Saccharomyces cerevisiae RPA12, DNA-directed RNA polymerase I subunit RPA12

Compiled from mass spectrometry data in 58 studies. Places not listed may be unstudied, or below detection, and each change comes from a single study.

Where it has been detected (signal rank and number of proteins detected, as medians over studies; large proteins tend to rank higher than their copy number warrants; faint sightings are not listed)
* colonies — no. 1000 of 2500 (1 study)
* cultured cells — no. 1300 of 3400 (52 studies, middle half 860 to 1500)

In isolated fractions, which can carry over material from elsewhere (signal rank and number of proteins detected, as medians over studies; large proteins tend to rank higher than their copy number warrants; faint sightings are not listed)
* cultured cells, 24,000 g pellet — no. 420 of 3400 (1 study)
* cultured cells, 78,000 g pellet — no. 380 of 2800 (1 study)
* cultured cells, 12,000 g pellet — no. 490 of 3600 (1 study)
* cultured cells, chromatin — no. 540 of 4000 (1 study)
* cultured cells, nucleus — no. 620 of 3300 (1 study)
* cultured cells, 6,000 g pellet — no. 790 of 4000 (1 study)

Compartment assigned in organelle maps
* nucleus — yeast cells

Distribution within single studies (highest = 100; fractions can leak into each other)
* fractions of cultured cells: 100 kDa filter retentate 100, 30 kDa filter retentate 92, 50 kDa filter retentate 49
* fractions of cultured cells: 24,000 g pellet 100, 78,000 g pellet 92, 12,000 g pellet 85, 6,000 g pellet 63, down to 3,000 g pellet 36

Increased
* psr1 psr2 double deletion vs wild type [Saccharomyces cerevisiae P1 strain colonies grown 4 days on GMA medium]: 1.5× (n=3)
* 2 h recovery vs YPE growth, wild type [Saccharomyces cerevisiae cells]: 1.9× (n=3)
* PMR1 deletion vs wild type [Saccharomyces cerevisiae cells grown on synthetic minimal glucose medium for 24 h]: 1.3× (n=3)

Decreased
* tunicamycin (4 h) vs untreated [wild-type Saccharomyces cerevisiae cells grown in SCD medium]: 2.7× (n=4)
* tunicamycin (4 h) vs untreated, in rpn4 deletion cells [wild-type Saccharomyces cerevisiae cells grown in SCD medium]: 1.9× (n=4)
* Zeocin vs untreated, in wild-type cells [chromatin fraction of alpha-factor G1-arrested Saccharomyces cerevisiae cells]: 2.7× (n=3)
* 42 °C for 60 min vs 25 °C, wild type [Saccharomyces cerevisiae cells]: 2.2× (n=3)
* 42 °C for 60 min vs 25 °C, Hsf1-depleted Msn2/4-deleted cells [Saccharomyces cerevisiae cells]: 2.5× (n=3)
* 37 °C for 60 min vs 25 °C, Hsf1-depleted Msn2/4-deleted cells [Saccharomyces cerevisiae cells]: 1.9× (n=3)
* Hsf1 depletion with Msn2/Msn4 deletion vs wild type, at 37 °C for 60 min [Saccharomyces cerevisiae cells]: 1.6× (n=3)
* ethanol vs glucose as carbon source, wild type [Saccharomyces cerevisiae cells]: quantified only in WT glucose (n=4)

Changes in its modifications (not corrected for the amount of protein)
* S58 phosphorylation (P32529): rapamycin for 1 h vs untreated, in npr1 deletion cells [Saccharomyces cerevisiae cells grown in synthetic dextrose complete medium]: 1.9× lower (n=3)